**LTP, Non-specific lipid-transfer protein 1, Oryza sativa**

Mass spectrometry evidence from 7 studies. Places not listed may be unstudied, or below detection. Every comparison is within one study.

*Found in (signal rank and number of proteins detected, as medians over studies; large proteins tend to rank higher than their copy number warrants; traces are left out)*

- seed: #67 of 6000 (1 study)
- seedling: #69 of 4200 (1 study)
- leaf: #150 of 6200 (3 studies, 37 to 1100)
- shoot: #580 of 4300 (1 study)
- leaf (Oryza sativa with Magnaporthe oryzae): #470 of 2300 (1 study)
- shoot (Oryza sativa with Rhizoctonia solani): #650 of 4300 (1 study)
- cultured cells: #1000 of 1900 (1 study)

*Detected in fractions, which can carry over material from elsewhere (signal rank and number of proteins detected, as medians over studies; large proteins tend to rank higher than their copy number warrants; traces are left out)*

- shoot, extracellular vesicles: #320 of 3900 (1 study)
- shoot, extracellular vesicles (Oryza sativa with Rhizoctonia solani): #650 of 3300 (1 study)

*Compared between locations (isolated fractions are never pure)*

- Oryza sativa | seed vs leaf | 1100× higher (n=3)